== ACER – Alkaline ceramidase in Arabidopsis thaliana ==

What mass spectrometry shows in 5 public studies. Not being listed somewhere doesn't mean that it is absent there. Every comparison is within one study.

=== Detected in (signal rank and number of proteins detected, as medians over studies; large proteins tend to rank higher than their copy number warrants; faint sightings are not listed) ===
* seed	#3600 of 7800 (1 study)
* whole plant	#3800 of 6300 (3 studies, 3200 to 7300)

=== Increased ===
* pNHP1 line vs wild type [leaves of 28-day-old Arabidopsis thaliana plants]: 1.7× (n=3)
* pNHP2 line vs wild type [leaves of 28-day-old Arabidopsis thaliana plants]: 1.7× (n=3)

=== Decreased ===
* carbon starvation vs control with carbon [Arabidopsis thaliana Col-0 plants]: 1.7× (n=4)
* nitrogen starvation vs control with nitrogen, in atg7 knockout [Arabidopsis thaliana plants]: 2.1× (n=4)